**rplA Large ribosomal subunit protein uL1, Akkermansia muciniphila [B2UQY5]**

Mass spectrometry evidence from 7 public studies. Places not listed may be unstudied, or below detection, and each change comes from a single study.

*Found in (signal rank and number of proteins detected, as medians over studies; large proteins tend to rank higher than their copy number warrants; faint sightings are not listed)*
- cultured cells	#52 of 1300 (5 studies, 14 to 450)
- feces (Mus musculus with Bacteroides caecimuris with Akkermansia muciniphila)	#1100 of 3900 (1 study)

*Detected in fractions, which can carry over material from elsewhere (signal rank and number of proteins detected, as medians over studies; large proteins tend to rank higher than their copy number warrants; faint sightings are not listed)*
- cultured cells, extracellular vesicles	#11 of 1200 (1 study)
- cultured cells, EV-free supernatant	#54 of 1000 (1 study)

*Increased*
- added Akkermansia muciniphila vs Bacteroides caecimuris alone, in Hsp60-deleted mice, in feces of gnotobiotic mice colonized with Bacteroides caecimuris: quantified only in Hsp60 deletion, +Akkermansia (n=6)